Lipids of young mouse femoral muscle detected in negative ion mode (1 to 238 of 477)

Thigh skeletal muscle from 8-week-old male C57BL/6J mice was homogenised in isopropanol and analysed by reversed-phase LC-MS in negative ion mode. This mode captures acidic and ethanolamine phospholipids, cardiolipins, ceramides, glycosphingolipids and free fatty acids.

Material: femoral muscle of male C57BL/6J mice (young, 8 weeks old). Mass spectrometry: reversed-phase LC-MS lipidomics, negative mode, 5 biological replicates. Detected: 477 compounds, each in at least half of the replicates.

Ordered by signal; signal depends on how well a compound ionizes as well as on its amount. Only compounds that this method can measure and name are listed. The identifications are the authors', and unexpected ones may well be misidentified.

PI 38:4; CL 72:7; PI 38:3; PE 38:6; CL 72:8; PE 40:6; PE O-38:7; CL 72:6; PI 40:6; CL 76:11; PS 42:5; PS 40:6; PE 40:7; CL 74:8; PI 40:5; CL 76:12.
PE 40:8; PI 38:5; Cer with a 18:0 acyl chain; PG 34:1; PS 38:0; PE O-40:7; CL 74:10; PE O-40:8; CL 70:5; PS 38:1; PS 40:3; CL 70:7; PE 38:4; PS 40:5; Cer with a 24:1 acyl chain; PE 44:11.
CL 70:4; PS 44:5; PS 42:4; CL 70:6; HexCer 24:0;O; PE 38:5; PI 36:2; PS 40:1; CL 76:10; PG 34:2; PG 36:2; PE 36:4; PE 38:7; PI 36:1; PS 36:1; PS 40:4.
PS 40:0; PS 40:2; PE 36:2; HexCer with a 24:0 acyl chain; PS 44:7; PE O-38:6; PI 40:7; PE O-36:5; PS 42:6; PS 42:3; PE 34:2; CL 68:5; PG 36:1; PE O-34:2; PG 36:3; GM3 18:0.
PE O-40:6; PE O-36:2; PG 36:4; Cer with a 24:0 acyl chain; FA 18:0; PS 36:0; PE O-40:9; FA 16:0; PE O-36:3; PG 34:0; LPE 22:6; FA 18:1; PS 44:6; PS 38:2; LPE 18:0; PE 36:3.
CL 68:4; CL 68:3; CL 68:2; CL 72:5; Cer with a 23:0 acyl chain; PG 40:8; PE 44:10; PE 39:6; PE O-38:5; HexCer with a 24:1 acyl chain; CL 68:6; Cer with a 22:0 acyl chain; PS 38:6; PS 38:3; PS 40:7; SHexCer 20:0.
PS 38:4; PE 40:5; PS 36:2; PG 40:7; PE 34:1; PE 36:1; PS 42:2; Cer with a 24:2 acyl chain; PS 44:11; PI 36:3; PG 32:0; PE O-39:7; HexCer 22:0;O; LPE 16:0; SHexCer 24:2; FA 18:2.
PE 42:9; PE 36:5; PS 42:1; PE O-34:3; Cer with a 18:1 acyl chain; PE O-42:7; PS 44:4; Cer with a 19:0 acyl chain; PG 38:4; PE 44:12; PE O-36:6; CL 71:6; PG 44:12; MLCL 54:6; PS 40:8; PE 40:9.
PE O-40:5; CL 73:7; LPE 18:1; PG 32:1; PE 42:10; CL 71:7; PE 40:4; PE 36:6; CL 72:9; PG 38:5; Cer with a 23:1 acyl chain; PS 42:9; HexCer with a 22:0 acyl chain; LPI 18:0; PE 39:7; PE 38:3.
CL 69:5; PI 36:4; PE O-36:4; CL 70:3; PG 38:6; PE O-38:8; PE 44:7; PE 32:1; PI 38:6; PI 40:4; Cer with a 20:0 acyl chain; LPE O-16:1; HexCer with a 23:0 acyl chain; CL 69:6; PE 34:3; Cer with a 16:0 acyl chain.
HexCer 24:1;O; CL 66:4; CL 66:3; LPS 18:0; FA 22:6; HexCer 25:0;O; PE 42:11; PE O-37:7; CL 71:5; PE 42:8; FA 16:1; PE 42:6; PG 38:2; PG 33:1; PE 42:1; PE 37:6.
PS 44:10; CL 76:9; SHexCer 22:1; LPE O-18:2; PE O-36:7; LPE 18:2; PE 38:1; PI 38:2; PS 38:5; PE 38:2; LPE O-18:1; FA 20:1; PA 34:1; PE O-34:1; PS 44:0; LPE 20:4.
Cer with a 22:1 acyl chain; SHexCer 16:0; PS 42:7; CL 75:10; PS 42:0; PE O-38:3; FA 14:0; MLCL 58:10; CL 73:8; HexCer with a 25:0 acyl chain; CL 75:9; PE 39:4; PE O-38:2; CL 66:2; PA 32:0; Cer with a 17:0 acyl chain.
PE O-39:6; PS 44:3; Cholesterol sulfate; LPG 18:1; FA 17:0; PS 36:4; CL 70:8; LPI 20:4; SHexCer 24:1; CL 75:11; DHCer 18:0; CL 69:4; PS 34:2; PG 30:0; FA 20:4; PI 34:3.
PG 42:10; HexCer 26:0;O; PE 39:5; CL 73:6; GD3 18:0; LPE 22:5; Cer with a 25:0 acyl chain; PG 32:2; PI 36:5; PE 37:4; FA 22:5; PS 36:3; PE 40:1; Cer 18:0;O3/24:1.

Cardiolipins, the signature lipids of the inner mitochondrial membrane, are abundant, in line with the high mitochondrial content of skeletal muscle; CL 72:8 corresponds in mass to the tetralinoleoyl form typical of muscle and heart. Arachidonate- and DHA-containing phosphatidylinositols and phosphatidylethanolamines such as PI 38:4 and PE 38:6 also rank near the top.